== Sus scrofa ZER1 (Protein zer-1 homolog isoform X1) [A0A287BFK9] ==

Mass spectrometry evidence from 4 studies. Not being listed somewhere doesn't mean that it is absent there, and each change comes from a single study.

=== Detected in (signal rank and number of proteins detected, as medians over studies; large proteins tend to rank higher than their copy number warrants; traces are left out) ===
proximal colon [#1400 of 3500 (1 study)]
ileum [#2200 of 3300 (1 study)]
cerebral cortex [#3000 of 4600 (1 study)]
pituitary gland [#3900 of 6400 (1 study)]

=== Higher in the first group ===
6 months vs 0 months old, large-body Lijiang pigs — longissimus dorsi muscle of large-body Lijiang pigs — 1.9× (n=3)
6 months vs 0 months old, small-body Lijiang pigs — longissimus dorsi muscle of small-body Lijiang pigs — 1.8× (n=3)